## Catsperg1 Cation channel sperm-associated protein subunit gamma 1, Mus musculus

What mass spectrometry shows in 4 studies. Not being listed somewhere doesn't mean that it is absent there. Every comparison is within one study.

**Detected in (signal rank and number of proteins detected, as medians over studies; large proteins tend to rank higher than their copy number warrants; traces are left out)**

• cardiomyocytes [rank 470 of 910 (1 study)]
• testis [rank 4100 of 6800 (2 studies, 3100 to 5200)]
• round spermatids [rank 4700 of 7000 (1 study)]

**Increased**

• early diplotene vs late pachytene spermatocytes [sorted male germ cells from mouse testis]: 1.8× (n=3)